Serine/threonine-protein kinase ULK4 (Ulk4), Mus musculus

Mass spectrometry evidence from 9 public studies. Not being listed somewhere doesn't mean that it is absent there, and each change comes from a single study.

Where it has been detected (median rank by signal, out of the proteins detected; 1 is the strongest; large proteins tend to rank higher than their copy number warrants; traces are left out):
  rod photoreceptors: no. 680 of 1100 (1 study)
  round spermatids: no. 2200 of 7000 (1 study)
  astrocytes: no. 2200 of 6100 (1 study)
  cortical GFP-negative cells: no. 2200 of 3900 (2 studies)
  testis: no. 2600 of 5500 (4 studies, 2300 to 3500)
  spermatogonia: no. 4500 of 7300 (1 study)

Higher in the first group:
  sorted male germ cells from mouse testis; zygotene vs leptotene spermatocytes: 1.6-fold (n=3)

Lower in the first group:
  testes of adult mice; Mov10l1 conditional knockout vs littermate control: 3.9-fold (n=5)